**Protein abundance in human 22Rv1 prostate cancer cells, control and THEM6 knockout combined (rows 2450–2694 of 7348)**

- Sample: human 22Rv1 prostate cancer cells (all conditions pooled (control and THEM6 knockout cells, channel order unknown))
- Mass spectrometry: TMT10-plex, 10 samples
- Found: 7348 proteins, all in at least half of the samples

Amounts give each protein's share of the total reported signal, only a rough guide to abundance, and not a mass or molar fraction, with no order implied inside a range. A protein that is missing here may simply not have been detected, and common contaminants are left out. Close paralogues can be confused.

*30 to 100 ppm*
3-ketoacyl-CoA thiolase, mitochondrial (ACAA2) [P42765]; Disintegrin and metalloproteinase domain-containing protein 9 (ADAM9) [Q13443]; Protein AHNAK2 (AHNAK2) [Q8IVF2]; A-kinase anchor protein 8-like (AKAP8L) [Q9ULX6]; Aldehyde dehydrogenase X, mitochondrial (ALDH1B1) [P30837]; Dolichyl-phosphate beta-glucosyltransferase (ALG5) [Q9Y673]; Ankyrin-3 (ANK3) [Q12955]; Annexin A2 (ANXA2/ANXA2P2) [P07355]; AP-1 complex subunit mu-1 (AP1M1) [Q9BXS5]; Rho GTPase-activating protein 1 (ARHGAP1) [Q07960].
Rho guanine nucleotide exchange factor 1 (ARHGEF1) [Q92888]; Rho guanine nucleotide exchange factor 18 (ARHGEF18) [Q6ZSZ5]; Armadillo repeat-containing protein 1 (ARMC1) [Q9NVT9]; Armadillo repeat-containing protein 8 (ARMC8) [Q8IUR7]; Actin-related protein 2/3 complex subunit 5-like protein (ARPC5L) [Q9BPX5]; Argininosuccinate lyase (ASL) [P04424]; Cysteine protease ATG4B (ATG4B) [Q9Y4P1]; Sodium/potassium-transporting ATPase subunit beta-3 (ATP1B3) [P54709]; V-type proton ATPase 116 kDa subunit a 1 (ATP6V0A1) [Q93050]; V-type proton ATPase subunit F (ATP6V1F) [Q16864].
HMG box transcription factor BBX (BBX) [Q8WY36]; Breakpoint cluster region protein (BCR) [P11274]; Protein bicaudal D homolog 2 (BICD2) [Q8TD16]; RecQ-like DNA helicase BLM (BLM) [P54132]; Serine hydrolase BPHL (BPHL) [Q86WA6]; BSD domain-containing protein 1 (BSDC1) [Q9NW68]; Mitotic checkpoint serine/threonine-protein kinase BUB1 beta (BUB1B) [O60566]; 18S rRNA (guanine-N(7))-methyltransferase (BUD23) [O43709]; Splicing factor C9orf78 (C9orf78) [Q9NZ63]; Calmodulin-regulated spectrin-associated protein 1 (CAMSAP1) [Q5T5Y3].
Calmodulin-regulated spectrin-associated protein 3 (CAMSAP3) [Q9P1Y5]; Calpain-7 (CAPN7) [Q9Y6W3]; Zinc finger protein castor homolog 1 (CASZ1) [Q86V15]; Coiled-coil domain-containing protein 117 (CCDC117) [Q8IWD4]; Coiled-coil domain-containing protein 43 (CCDC43) [Q96MW1]; Coiled-coil domain-containing protein 50 (CCDC50) [Q8IVM0]; Coiled-coil domain-containing protein 9 (CCDC9) [Q9Y3X0]; Leukocyte surface antigen CD47 (CD47) [Q08722]; CUB domain-containing protein 1 (CDCP1) [Q9H5V8]; Cyclin-dependent kinase 4 (CDK4) [P11802].
CDK5 regulatory subunit-associated protein 2 (CDK5RAP2) [Q96SN8]; CDKN2A-interacting protein (CDKN2AIP) [Q9NXV6]; Centrosome-associated protein 350 (CEP350) [Q5VT06]; Cilia- and flagella-associated protein 20 (CFAP20) [Q9Y6A4]; Chromatin assembly factor 1 subunit A (CHAF1A) [Q13111]; Chromodomain-helicase-DNA-binding protein 1 (CHD1) [O14646]; Charged multivesicular body protein 1a (CHMP1A) [Q9HD42]; Charged multivesicular body protein 1b (CHMP1B) [Q7LBR1]; Inhibitor of nuclear factor kappa-B kinase subunit alpha (CHUK) [O15111]; ATP-dependent Clp protease proteolytic subunit, mitochondrial (CLPP) [Q16740].
Protein canopy homolog 3 (CNPY3) [Q9BT09]; Conserved oligomeric Golgi complex subunit 8 (COG8) [Q96MW5]; COP9 signalosome complex subunit 3 (COPS3) [Q9UNS2]; Atypical kinase COQ8A, mitochondrial (COQ8A) [Q8NI60]; Atypical kinase COQ8B, mitochondrial (COQ8B) [Q96D53]; Cytochrome c oxidase subunit 7A2, mitochondrial (COX7A2) [P14406]; Cleavage and polyadenylation specificity factor subunit 3 (CPSF3) [Q9UKF6]; Cleavage stimulation factor subunit 2 (CSTF2) [P33240]; C-terminal-binding protein 1 (CTBP1) [Q13363]; Cytochrome c (CYCS) [P99999].
Dehydrogenase/reductase SDR family member 7B (DHRS7B) [Q6IAN0]; Pre-mRNA-splicing factor ATP-dependent RNA helicase PRP16 (DHX38) [Q92620]; ATP-dependent RNA helicase DHX8 (DHX8) [Q14562]; Protein diaphanous homolog 3 (DIAPH3) [Q9NSV4]; Disks large-associated protein 4 (DLGAP4) [Q9Y2H0]; DnaJ homolog subfamily C member 21 (DNAJC21) [Q5F1R6]; Dedicator of cytokinesis protein 1 (DOCK1) [Q14185]; tRNA-dihydrouridine(16/17) synthase [NAD(P)(+)]-like (DUS1L) [Q6P1R4]; ELL-associated factor 1 (EAF1) [Q96JC9]; Egl nine homolog 1 (EGLN1) [Q9GZT9].
EH domain-binding protein 1 (EHBP1) [Q8NDI1]; EH domain-binding protein 1-like protein 1 (EHBP1L1) [Q8N3D4]; EH domain-containing protein 1 (EHD1) [Q9H4M9]; ER membrane protein complex subunit 10 (EMC10) [Q5UCC4]; Ephrin type-A receptor 3 (EPHA3) [P29320]; Epidermal growth factor receptor kinase substrate 8 (EPS8) [Q12929]; DNA excision repair protein ERCC-6-like (ERCC6L) [Q2NKX8]; Endoplasmic reticulum-Golgi intermediate compartment protein 3 (ERGIC3) [Q9Y282]; Exocyst complex component 5 (EXOC5) [O00471]; Histone-lysine N-methyltransferase EZH2 (EZH2) [Q15910].
F-box only protein 22 (FBXO22) [Q8NEZ5]; F-BAR domain only protein 2 (FCHO2) [Q0JRZ9]; Adrenodoxin, mitochondrial (FDX1) [P10109]; Acidic fibroblast growth factor intracellular-binding protein (FIBP) [O43427]; Glutamate carboxypeptidase 2 (FOLH1) [Q04609]; Alpha-ketoglutarate-dependent dioxygenase FTO (FTO) [Q9C0B1]; Beta-galactosidase (GLB1) [P16278]; Guanine nucleotide-binding protein subunit alpha-11 (GNA11) [P29992]; Guanine nucleotide-binding protein G(I)/G(S)/G(O) subunit gamma-10 (GNG10) [P50151]; GPALPP motifs-containing protein 1 (GPALPP1) [Q8IXQ4].
Glutathione S-transferase omega-1 (GSTO1) [P78417]; Putative GTP-binding protein 6 (GTPBP6) [O43824]; HAUS augmin-like complex subunit 6 (HAUS6) [Q7Z4H7]; Guanosine-3',5'-bis(diphosphate) 3'-pyrophosphohydrolase MESH1 (HDDC3) [Q8N4P3]; Heterogeneous nuclear ribonucleoprotein D0 (HNRNPD) [Q14103]; Protein Hook homolog 2 (HOOK2) [Q96ED9]; Protein Hook homolog 3 (HOOK3) [Q86VS8]; Isocitrate dehydrogenase [NAD] subunit gamma, mitochondrial (IDH3G) [P51553]; Inhibitor of nuclear factor kappa-B kinase-interacting protein (IKBIP) [Q70UQ0]; Integrator complex subunit 6 (INTS6) [Q9UL03].
Isochorismatase domain-containing protein 2 (ISOC2) [Q96AB3]; Intersectin-2 (ITSN2) [Q9NZM3]; Kinesin-like protein KIF16B (KIF16B) [Q96L93]; Kinesin-like protein KIFC1 (KIFC1) [Q9BW19]; Lysine-rich nucleolar protein 1 (KNOP1) [Q1ED39]; Ribosomal biogenesis protein LAS1L (LAS1L) [Q9Y4W2]; RNA polymerase-associated protein LEO1 (LEO1) [Q8WVC0]; Protein LTV1 homolog (LTV1) [Q96GA3]; Microtubule-associated protein 1 light chain 3 beta (MAP1LC3B/MAP1LC3B2/MAP1LC3A) [Q9GZQ8]; Malignant T-cell-amplified sequence 1 (MCTS1) [Q9ULC4].
Methyltransferase-like 26 (METTL26) [Q96S19]; Mitofusin-2 (MFN2) [O95140]; Mitotic deacetylase-associated SANT domain protein (MIDEAS) [Q6PJG2]; Protein Mis18-alpha (MIS18A) [Q9NYP9]; ATPase MORC2 (MORC2) [Q9Y6X9]; rRNA methyltransferase 3, mitochondrial (MRM3) [Q9HC36]; Maestro heat-like repeat-containing protein family member 1 (MROH1) [Q8NDA8]; Large ribosomal subunit protein uL4m (MRPL4) [Q9BYD3]; Small ribosomal subunit protein uS15m (MRPS15) [P82914]; Small ribosomal subunit protein mS23 (MRPS23) [Q9Y3D9].
Small ribosomal subunit protein bS6m (MRPS6) [P82932]; Mitochondrial amidoxime-reducing component 1 (MTARC1) [Q5VT66]; Unconventional myosin-XIX (MYO19) [Q96H55]; Unconventional myosin-Ib (MYO1B) [O43795]; Nucleus accumbens-associated protein 1 (NACC1) [Q96RE7]; NAD kinase 2, mitochondrial (NADK2) [Q4G0N4]; Nuclear receptor coactivator 5 (NCOA5) [Q9HCD5]; NADH dehydrogenase [ubiquinone] 1 beta subcomplex subunit 4 (NDUFB4) [O95168]; Cysteine desulfurase (NFS1) [Q9Y697]; NF-X1-type zinc finger protein NFXL1 (NFXL1) [Q6ZNB6].
NHL repeat-containing protein 2 (NHLRC2) [Q8NBF2]; NmrA-like family domain-containing protein 1 (NMRAL1) [Q9HBL8]; Nitric oxide-associated protein 1 (NOA1) [Q8NC60]; Nucleolar complex protein 4 homolog (NOC4L) [Q9BVI4]; Nuclear speckle splicing regulatory protein 1 (NSRP1) [Q9H0G5]; Cancer-related nucleoside-triphosphatase (NTPCR) [Q9BSD7]; Oxidized purine nucleoside triphosphate hydrolase (NUDT1) [P36639]; Acyl-coenzyme A diphosphatase NUDT19 (NUDT19) [A8MXV4]; Nucleoporin NUP188 (NUP188) [Q5SRE5]; Nucleoporin Nup37 (NUP37) [Q8NFH4].
Opioid growth factor receptor (OGFR) [Q9NZT2]; Mitochondrial inner membrane protein OXA1L (OXA1L) [Q15070]; p21-activated protein kinase-interacting protein 1 (PAK1IP1) [Q9NWT1]; PDZ and LIM domain protein 7 (PDLIM7) [Q9NR12]; PHD finger protein 14 (PHF14) [O94880]; Serine/threonine-protein kinase N2 (PKN2) [Q16513]; Pleiotropic regulator 1 (PLRG1) [O43660]; Polyamine-modulated factor 1 (PMF1) [Q6P1K2]; Patatin-like phospholipase domain-containing protein 6 (PNPLA6) [Q8IY17]; DNA-directed RNA polymerases I and III subunit RPAC1 (POLR1C) [O15160].
DNA-directed RNA polymerase I subunit RPA49 (POLR1E) [Q9GZS1]; DNA-directed RNA polymerase III subunit RPC2 (POLR3B) [Q9NW08]; Ribonucleases P/MRP protein subunit POP1 (POP1) [Q99575]; Proline-rich protein 36 (PRR36) [Q9H6K5]; Protein PRRC2B (PRRC2B) [Q5JSZ5]; PSME3-interacting protein (PSME3IP1) [Q9GZU8]; Proteasome activator complex subunit 4 (PSME4) [Q14997]; Pumilio homolog 1 (PUM1) [Q14671]; Periodic tryptophan protein 1 homolog (PWP1) [Q13610]; Rab3 GTPase-activating protein catalytic subunit (RAB3GAP1) [Q15042].
Prenylated Rab acceptor protein 1 (RABAC1) [Q9UI14]; Rab GTPase-binding effector protein 2 (RABEP2) [Q9H5N1]; Geranylgeranyl transferase type-2 subunit beta (RABGGTB) [P53611]; E3 ubiquitin-protein ligase RAD18 (RAD18) [Q9NS91]; mRNA export factor RAE1 (RAE1) [P78406]; Probable arginine--tRNA ligase, mitochondrial (RARS2) [Q5T160]; RB1-inducible coiled-coil protein 1 (RB1CC1) [Q8TDY2]; Pre-mRNA-splicing factor RBM22 (RBM22) [Q9NW64]; RNA-binding protein 42 (RBM42) [Q9BTD8]; RNA-binding motif protein, Y chromosome, family 1 member A1 (RBMY1A1/RBMY1D/RBMY1C/…) [P0DJD3].
RNA exonuclease 4 (REXO4) [Q9GZR2]; E3 ubiquitin-protein ligase RNF213 (RNF213) [Q63HN8]; Replication protein A 32 kDa subunit (RPA2) [P15927]; Large ribosomal subunit protein eL36 (RPL36) [Q9Y3U8]; Ribonuclease P protein subunit p38 (RPP38) [P78345]; Small ribosomal subunit protein eS27 (RPS27) [P42677]; Ribosomal protein S6 kinase alpha-3 (RPS6KA3) [P51812]; Serine/Arginine-related protein 53 (RSRC1) [Q96IZ7]; Arginine/serine-rich coiled-coil protein 2 (RSRC2) [Q7L4I2]; RWD domain-containing protein 1 (RWDD1) [Q9H446].
Protein S100-P (S100P) [P25815]; NAD(+) hydrolase SARM1 (SARM1) [Q6SZW1]; Sodium channel and clathrin linker 1 (SCLT1) [Q96NL6]; Protein SCO1 homolog, mitochondrial (SCO1) [O75880]; Retinoid-inducible serine carboxypeptidase (SCPEP1) [Q9HB40]; SCY1-like protein 2 (SCYL2) [Q6P3W7]; Protein transport protein Sec23A (SEC23A) [Q15436]; Protein transport protein Sec24A (SEC24A) [O95486]; Protein transport protein Sec24D (SEC24D) [O94855]; Histone-lysine N-methyltransferase SETD2 (SETD2) [Q9BYW2].
Histone-lysine N-methyltransferase SETDB1 (SETDB1) [Q15047]; Serine hydroxymethyltransferase, cytosolic (SHMT1) [P34896]; Adenosine 3'-phospho 5'-phosphosulfate transporter 1 (SLC35B2) [Q8TB61]; Schlafen family member 11 (SLFN11) [Q7Z7L1]; SWI/SNF-related matrix-associated actin-dependent regulator of chromatin subfamily D member 2 (SMARCD2) [Q92925]; Survival motor neuron protein (SMN1) [Q16637]; Sphingomyelin phosphodiesterase 4 (SMPD4) [Q9NXE4]; U1 small nuclear ribonucleoprotein C (SNRPC) [P09234]; Small nuclear ribonucleoprotein F (SNRPF) [P62306]; Spermatogenesis-associated protein 20 (SPATA20) [Q8TB22].
Cytospin-A (SPECC1L) [Q69YQ0]; Spermidine synthase (SRM) [P19623]; SRSF protein kinase 2 (SRPK2) [P78362]; Serine/threonine-protein kinase 10 (STK10) [O94804]; Serine/threonine-protein kinase 3 (STK3) [Q13188]; Synaptojanin-2 (SYNJ2) [O15056]; Transforming acidic coiled-coil-containing protein 1 (TACC1) [O75410]; TBC1 domain family member 9B (TBC1D9B) [Q66K14]; Telomeric repeat-binding factor 2 (TERF2) [Q15554]; Telomeric repeat-binding factor 2-interacting protein 1 (TERF2IP) [Q9NYB0].
Transcription factor AP-2-alpha (TFAP2A) [P05549]; Translation machinery-associated protein 7 (TMA7) [Q9Y2S6]; Transmembrane protein 205 (TMEM205) [Q6UW68]; Thioredoxin-related transmembrane protein 1 (TMX1) [Q9H3N1]; Transportin-3 (TNPO3) [Q9Y5L0]; Torsin-1A-interacting protein 2 (TOR1AIP2) [Q8NFQ8]; Trafficking protein particle complex subunit 6A (TRAPPC6A) [O75865]; Trafficking protein particle complex subunit 8 (TRAPPC8) [Q9Y2L5]; tRNA (guanine(26)-N(2))-dimethyltransferase (TRMT1) [Q9NXH9]; TELO2-interacting protein 2 (TTI2) [Q6NXR4].
Tubulin gamma-1 chain (TUBG1/TUBG2) [P23258]; Thioredoxin reductase 1, cytoplasmic (TXNRD1) [Q16881]; Thymidylate synthase (TYMS) [P04818]; Ubiquitin-like modifier-activating enzyme 5 (UBA5) [Q9GZZ9]; Ubiquitin-conjugating enzyme E2 R2 (UBE2R2) [Q712K3]; Ubiquitin-protein ligase E3B (UBE3B) [Q7Z3V4]; Ubiquitin conjugation factor E4 B (UBE4B) [O95155]; Ubiquilin-4 (UBQLN4) [Q9NRR5]; Ubiquitin carboxyl-terminal hydrolase isozyme L3 (UCHL3) [P15374]; Regulator of nonsense transcripts 3B (UPF3B) [Q9BZI7].
Ubiquinol-cytochrome c reductase complex assembly factor 1 (UQCC1) [Q9NVA1]; U3 small nucleolar RNA-associated protein 15 homolog (UTP15) [Q8TED0]; Protein UXT (UXT) [Q9UBK9]; Protein VAC14 homolog (VAC14) [Q08AM6]; Vacuolar protein sorting-associated protein 26A (VPS26A) [O75436]; Syndetin (VPS50) [Q96JG6]; Vacuolar protein sorting-associated protein 51 homolog (VPS51) [Q9UID3]; Vacuolar protein sorting-associated protein 52 homolog (VPS52) [Q8N1B4]; WASH complex subunit 5 (WASHC5) [Q12768]; Actin nucleation-promoting factor WASL (WASL) [O00401].
Exportin-6 (XPO6) [Q96QU8]; YTH domain-containing family protein 1 (YTHDF1) [Q9BYJ9]; Zinc finger protein 592 (ZNF592) [Q92610]; Zinc finger protein 830 (ZNF830) [Q96NB3]; Box C/D snoRNA protein 1 (ZNHIT6) [Q9NWK9].